# Selenoh – Selenoprotein H, Mus musculus

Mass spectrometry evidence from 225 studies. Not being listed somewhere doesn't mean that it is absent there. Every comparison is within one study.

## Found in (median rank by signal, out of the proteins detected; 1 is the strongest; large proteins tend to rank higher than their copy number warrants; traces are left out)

* blood myeloid cells | #770 of 6000 (1 study)
* inhibitory forebrain neurons | #650 of 3800 (1 study)
* B cells | #960 of 6000 (3 studies, 790 to 4000)
* spleen B cells | #980 of 5900 (2 studies, 870 to 1100)
* CD4+ T cells | #1000 of 6100 (9 studies, middle half 870 to 1500)
* marginal zone B cells | #940 of 4900 (1 study)
* splenic marginal zone B cells | #950 of 4900 (1 study)
* pancreatic cancer organoids | #1000 of 5100 (1 study)
* fetal liver HSPCs | #910 of 3800 (1 study)
* thymus | #1400 of 7900 (2 studies, 1300 to 1500)
* neuroblastoma tumor | #1500 of 8200 (2 studies, 1500 to 1600)
* spermatocytes | #1400 of 7000 (1 study)
* head | #1300 of 5800 (1 study)
* neural stem cells | #1100 of 4000 (3 studies, 900 to 2000)
* embryonic cerebral cortex | #1400 of 6200 (2 studies, 1300 to 1400)
* pancreatic epithelial cells | #1300 of 5400 (1 study)
* somites | #1500 of 7500 (1 study)
* femur | #1500 of 6200 (1 study)
* adipose tissue | #1500 of 6500 (1 study)
* pelvis | #1500 of 6100 (1 study)
* peritoneal macrophages | #1600 of 6800 (1 study)
* lineage-negative bone marrow cells | #1200 of 4000 (1 study)
* spinal cord macrophages | #1700 of 8400 (1 study)
* alveolar macrophages | #1300 of 4000 (1 study)
* embryo | #1500 of 5700 (1 study)
* anterior presomitic mesoderm | #1800 of 7500 (1 study)
* naive CD4+ T cells | #980 of 2300 (2 studies, 880 to 1100)
* CD8+ T cells | #1700 of 6600 (13 studies, middle half 1300 to 2000)
* natural killer cells | #1400 of 4600 (2 studies)
* naive CD8+ T cells | #1400 of 4700 (2 studies, 960 to 1900)
* posterior presomitic mesoderm | #1800 of 7400 (1 study)
* intestinal crypts | #1300 of 4100 (1 study)
* forearm bone | #1700 of 6400 (1 study)
* neural retina | #1700 of 6200 (2 studies, 1300 to 2200)
* spermatogonia | #1700 of 5900 (2 studies, 1700 to 1800)
* retina | #1600 of 4600 (8 studies, middle half 1200 to 2200)
* blood progenitor cells | #2100 of 8300 (1 study)
* lung fibroblasts | #2000 of 7100 (1 study)
* bone marrow monocytes | #1500 of 4100 (1 study)
* T cells | #1900 of 6100 (3 studies, 1600 to 3200)
* calvaria | #1700 of 4600 (1 study)
* leukemia stem cells | #2000 of 6100 (2 studies, 1600 to 2400)
* activated B cells | #2300 of 7800 (2 studies, 1500 to 3100)
* spleen | #2200 of 7500 (9 studies, middle half 1700 to 3800)
* spleen T cells | #1500 of 3300 (1 study)
* splenic red pulp macrophages | #2200 of 6400 (1 study)
* γδT17 cells | #2100 of 6100 (1 study)
* cardiac outflow tract | #2200 of 6200 (1 study)
* lymph node T cells | #2300 of 7000 (1 study)
* cytotoxic T cells | #2300 of 6600 (5 studies, 1700 to 2300)
* bone marrow pro/pre-B cells | #1800 of 4200 (1 study)
* embryo head | #2500 of 7400 (1 study)
* lung tumor | #2000 of 5000 (2 studies, 1800 to 2300)
* neural progenitor cells | #1400 of 2400 (3 studies, 670 to 3000)
* liver-recruited macrophages | #2100 of 4600 (1 study)
* retinal progenitor cells | #2100 of 4700 (1 study)
* B16 cells | #2400 of 5600 (1 study)
* BV-2 cells | #2700 of 7100 (2 studies, 2000 to 3400)
* immortalized macrophages | #2200 of 4900 (1 study)
* activated splenocytes | #2300 of 5000 (1 study)
* MIN6 cells | #2900 of 8300 (1 study)
* microglia | #2700 of 7000 (5 studies, 1300 to 3800)
* pancreatic islets | #3000 of 8400 (3 studies, 2900 to 5200)
* cerebellum | #2700 of 6900 (3 studies, 2400 to 4700)
* intestine | #2900 of 7800 (2 studies, 2200 to 3700)
* kidney glomerulus | #3100 of 8800 (1 study)
* bone marrow neutrophils | #2100 of 3800 (2 studies, 1900 to 2300)
* ovary | #2800 of 6900 (2 studies, 1500 to 4000)
* blood basophils | #2000 of 3700 (1 study)
* cortical neurons | #2800 of 6900 (3 studies, 2400 to 4600)
* bone marrow inflammatory monocytes | #2800 of 6700 (1 study)
* LLC cells | #2500 of 5500 (1 study)
* NIH-3T3 cells | #2900 of 6800 (1 study)
* hematopoietic progenitor cells | #2800 of 6600 (1 study)
* embryonic fibroblasts | #2800 of 6400 (6 studies, 1900 to 4100)
* cortical cultures (Mus musculus with Human alphaherpesvirus 1) | #2300 of 4100 (1 study)
* embryonic stem cells | #2700 of 5600 (15 studies, middle half 2000 to 3200)
* MutuDC cells | #2900 of 6400 (1 study)
* neocortex | #2600 of 5100 (1 study)
* peritoneal exudate cells | #2500 of 4700 (1 study)
* testis | #3300 of 7800 (4 studies, 1400 to 4000)
* forebrain excitatory neurons | #2600 of 4700 (1 study)
* RAW264.7 cells | #2400 of 4000 (2 studies, 1600 to 3300)
* lung neutrophils | #2500 of 4000 (2 studies, 2000 to 2900)
* glomeruli | #3900 of 9700 (1 study)
* small intestine | #2800 of 5200 (1 study)
* gastruloids | #2900 of 5500 (1 study)
* cortical cultures | #2600 of 4200 (1 study)
* T-cell blasts | #2500 of 4100 (1 study)
* liver | #3600 of 7900 (8 studies, middle half 3100 to 4100)
* Th17 cells | #2700 of 4600 (2 studies, 2100 to 3300)
* pluripotent stem cells | #3400 of 7000 (1 study)
* muscle stem cells | #3100 of 5800 (2 studies, 3100 to 3200)
* induced regulatory T cells | #2500 of 3800 (1 study)
* tendon | #2500 of 3600 (1 study)
* AML cells | #3200 of 5600 (1 study)
* alveolar type 2 cells | #2600 of 3700 (1 study)
* lung | #3400 of 6300 (11 studies, middle half 2200 to 3600)
* bone marrow | #3800 of 7600 (2 studies, 3300 to 4300)
* round spermatids | #3400 of 6100 (2 studies, 3200 to 3700)
* Th2 cells | #3700 of 7200 (2 studies, 3400 to 4100)
* Ba/F3 cells | #3300 of 5700 (1 study)
* preMegE bone marrow progenitors | #2900 of 4200 (1 study)
* peritoneal mast cells | #3100 of 4700 (1 study)
* cancer-associated fibroblasts | #3400 of 5500 (1 study)
* brown adipose tissue | #4100 of 7900 (1 study)
* glomerulus | #3600 of 6300 (3 studies, 680 to 4300)
* skeletal muscle | #4000 of 7500 (2 studies, 2500 to 5400)
* kidney tubules | #3800 of 6600 (1 study)
* visceral adipose tissue | #4400 of 8700 (1 study)
* kidney | #4100 of 7100 (8 studies, middle half 3100 to 4700)
* liver sinusoidal endothelial cells | #3900 of 6500 (1 study)
* aorta | #3400 of 4800 (1 study)
* pancreas | #4400 of 7900 (1 study)
* skin fibroblasts | #3700 of 5400 (1 study)
* large intestine | #4300 of 7300 (1 study)
* subcutaneous adipose tissue | #4800 of 8700 (1 study)
* colon | #5000 of 8800 (3 studies, 1400 to 5200)
* primary neurons | #5200 of 9200 (1 study)
* spinal cord stem cell cultures | #4800 of 7700 (1 study)
* gonadal white adipocytes | #4700 of 7600 (1 study)
* intestinal epithelial cells | #4700 of 7300 (1 study)
* brain | #4800 of 7800 (3 studies, 2800 to 5800)
* hepatoma cells | #5500 of 8600 (1 study)

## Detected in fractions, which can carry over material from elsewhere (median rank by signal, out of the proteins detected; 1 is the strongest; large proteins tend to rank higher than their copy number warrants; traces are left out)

* early differentiated embryonic stem cells, chromatin | #820 of 4200 (1 study)
* embryonic stem cells, nucleus | #1200 of 6700 (1 study)
* epiblast stem cells, chromatin | #1200 of 4000 (1 study)
* bone marrow, cytoplasm | #1700 of 7300 (1 study)
* embryonic stem cells, chromatin | #2000 of 7900 (1 study)

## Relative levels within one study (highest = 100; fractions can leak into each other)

* cerebellum 100, hippocampus 21, cerebral cortex 11

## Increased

* rapamycin vs no rapamycin, both with anti-IgM + anti-CD40 + IL-4 [primary B cells from mouse lymph nodes, activated in culture]: 1.7x (n=3)
* 24 h of epiblast-like cell induction vs untreated [mouse embryonic stem cells (E14TG2a) differentiated towards epiblast-like cells]: 1.7x (n=4)
* 48 h of epiblast-like cell induction vs untreated [mouse embryonic stem cells (E14TG2a) differentiated towards epiblast-like cells]: 2.1x (n=4)
* 2i + LIF medium vs serum + LIF medium [chromatin purified by SPACE from 46C mouse embryonic stem cells]: 2.8x (n=2)
* Ctu1 knockout vs control, both DMSO [mouse EPP2 pancreatic cancer cells with doxycycline-induced Cas9]: 2.2x (n=5)
* Elp3 knockout vs control, both DMSO [mouse EPP2 pancreatic cancer cells with doxycycline-induced Cas9]: 2.7x (n=5)
* Ctu1 knockout vs control, both with 50 nM rapamycin [mouse EPP2 pancreatic cancer cells with doxycycline-induced Cas9]: 2.2x (n=5)
* Elp3 knockout vs control, both with 50 nM rapamycin [mouse EPP2 pancreatic cancer cells with doxycycline-induced Cas9]: 1.5x (n=5)
* 48 h vs 0 h [mouse embryonic stem cell-derived gastruloids]: 2.6x (n=3)
* 72 h vs 0 h [mouse embryonic stem cell-derived gastruloids]: 2.3x (n=3)
* 96 h vs 0 h [mouse embryonic stem cell-derived gastruloids]: 2.8x (n=3)
* 120 h vs 0 h [mouse embryonic stem cell-derived gastruloids]: 2.8x (n=3)
* LPS (24 h) vs untreated, in wild type cells [immortalized adult-derived mouse microglial (IMG) cells]: 2.7x (n=3)
* LPS (24 h) vs untreated, in Kdm5b knockout cells [immortalized adult-derived mouse microglial (IMG) cells]: 1.8x (n=3)
* CCl4 vs olive oil control [liver of male C57BL/6 mice]: 2.2x (n=3)
* IgE and IL-33 vs untreated [cultured primary mouse mast cells]: 2.6x (n=4)
* IL-4 and IL-33 vs untreated [cultured primary mouse mast cells]: 1.9x (n=4)
* IgE, IL-4 and IL-33 vs untreated [cultured primary mouse mast cells]: 2.2x (n=4)
* round spermatids vs late diplotene spermatocytes [sorted male germ cells from mouse testis]: 1.7x (n=3)
* spared nerve injury vs sham surgery, 14 days after [sciatic nerve of 4-week-old female mice]: 2.2x (n=5)
* spared nerve injury vs sham surgery, 14 days after [sciatic nerve of 4-week-old male mice]: 1.6x (n=6)
* 4 weeks vs 1 week of age [spleen of C57BL/6J mice]: 2.2x (n=10)

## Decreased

* LPS + IL-4 stimulation vs naive [primary B cells from mouse lymph nodes, activated in culture]: 3.1x (n=3)
* LPS and IL-4 (24 h) vs naive [CD19+ B cells sorted from lymph nodes of adult C57BL/6 mice]: 2.2x (n=3)
* anti-CD40 + IL-4 (40 h) vs naive [B cells purified from lymph nodes of adult C57BL/6 mice]: 2.2x (n=3)
* anti-IgM (40 h) vs naive [B cells purified from lymph nodes of adult C57BL/6 mice]: 2.9x (n=3)
* anti-IgM + anti-CD40 (40 h) vs naive [B cells purified from lymph nodes of adult C57BL/6 mice]: 3.8x (n=3)
* anti-IgM + anti-CD40 + IL-4 (40 h) vs naive [B cells purified from lymph nodes of adult C57BL/6 mice]: 4.7x (n=3)
* anti-IgM + IL-4 (40 h) vs naive [B cells purified from lymph nodes of adult C57BL/6 mice]: 3.2x (n=3)
* Compound 27 Elovl1 inhibitor (5 days) vs vehicle [cytoplasmic fraction of bone marrow cells from INR leukemic mice co-cultured with bone marrow endothelial cells]: 1.6x (n=3)
* leukemia with heterozygous mutant IL7R vs control pro/pre-B cells [sorted CD45-intermediate B220-intermediate IgM-negative pro- and pre-B cell precursors from bone marrow of mice]: 2x (n=3)
* 4 weeks vs 1 week of age [brain of C57BL/6J mice]: 2.4x (n=9)
* CD3/CD28 stimulation for 48 h vs not stimulated, Foxk1 knockout [CD8+ T cells from wild-type mice]: 2.6x (n=4)
* CYLD-deficient vs wild-type, day 3 of reprogramming [mouse embryonic fibroblasts and early iPSC colonies during reprogramming with Yamanaka factors]: 2.4x (n=3)
* CYLD-deficient vs wild-type, day 4 of reprogramming [mouse embryonic fibroblasts and early iPSC colonies during reprogramming with Yamanaka factors]: 1.7x (n=3)
* serum/LIF steady state vs 2iL ground state [mouse E14Tg2a embryonic stem cells]: 9x (n=3)
* 2iL to serum/LIF for 1 day vs 2iL [mouse E14Tg2a embryonic stem cells]: 1.6x (n=3)
* 2iL to serum/LIF for 3 days vs 2iL [mouse E14Tg2a embryonic stem cells]: 7.4x (n=3)
* 2iL to serum/LIF for 7 days vs 2iL [mouse E14Tg2a embryonic stem cells]: 9.3x (n=3)
* 6-AN/Cys@ZIF-8 (24 h) vs untreated [mouse Hepa1-6 hepatoma cells]: 1.7x (n=4)
* LPS (6 h) vs untreated [immortalized mouse macrophages (wild type)]: 1.9x (n=3)
* LPS (6 h) vs untreated, in MARCKS knockout cells [immortalized mouse macrophages with CRISPR MARCKS knockout]: 1.6x (n=3)
* LPS (24 h) vs untreated, in MARCKS knockout cells [immortalized mouse macrophages with CRISPR MARCKS knockout]: 1.7x (n=3)
* wild-type Citrobacter rodentium infection vs uninfected [intestinal epithelial cells isolated from the colon of mice]: 1.6x (n=2)
* 4 weeks vs 1 week of age [kidney of C57BL/6J mice]: 2.7x (n=10)
* NPLC0393 vs no NPLC0393, both with CCl4 [liver of male C57BL/6 mice]: 1.7x (n=3)
* 32 °C vs 37 °C, both in 350 mOsm/l medium [quiescent primary lung fibroblasts from mice, grown to confluence in culture]: 1.9x (n=2)
* 24 h activation with anti-CD3/CD28 vs resting, young mice [naive CD4+ T cells purified from spleens of mice]: 2.5x (n=3)
* P0 vs E17 [neocortex lysate of CD-1 mice]: 1.6x (n=3)
* postnatal day 5 vs day 2 [oocytes isolated from mouse ovaries]: 2x (n=6)
* postnatal day 10 vs day 5 [oocytes isolated from mouse ovaries]: 3.6x (n=6)
* beta-cell Vps41 knockout vs floxed control [pancreatic islets of female mice]: 1.8x (n=3)
* ERK inhibitor (24 h) vs DMSO [primary myoblasts isolated from mouse gastrocnemius muscle and expanded in culture]: quantified only in DMSO control (n=3)
* AdipoR1 knockout vs wild type [neural retina of mice]: 1.5x (n=6)
* zygotene vs leptotene spermatocytes [sorted male germ cells from mouse testis]: 1.7x (n=3)
* early pachytene vs zygotene spermatocytes [sorted male germ cells from mouse testis]: 1.6x (n=3)
* early diplotene vs late pachytene spermatocytes [sorted male germ cells from mouse testis]: 3.6x (n=3)
* activated (CD11a-positive) vs control (CD11a-negative) CD4+ T cells, in wild-type mice [flow-sorted splenic CD4+ T cells from Plasmodium chabaudi-infected mice at day 6 of infection]: 1.9x (n=3)
* activated (CD11a-positive) vs control (CD11a-negative) CD4+ T cells, in P2rx7 knockout mice [flow-sorted splenic CD4+ T cells from Plasmodium chabaudi-infected mice at day 6 of infection]: 2.3x (n=3)
* cold (5 °C) vs thermoneutral (30 °C), 3 weeks [subcutaneous white adipose tissue of male C57BL/6J mice]: 2x (n=5)

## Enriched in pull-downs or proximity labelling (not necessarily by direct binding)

* PROX1 pull-down vs control IgG [anti-PROX1 and control IgG chromatin pull-downs from crosslinked nuclear extracts of liver of adult C57BL/6N mice]: quantified only in PROX1 (n=4)

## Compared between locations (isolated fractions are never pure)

* GFP-positive interneurons vs GFP-negative cells, both from sham mice [Mus musculus]: 2.4x higher (n=6)
* GFP-positive interneurons vs GFP-negative cells, both sham [Mus musculus]: 3.4x higher (n=6)
* lung vs liver, ZT10 [Mus musculus nuclear extract]: 3.2x higher (n=3)
* outer nuclear layer vs photoreceptor segments, in control mice [Mus musculus]: 17x higher (n=6)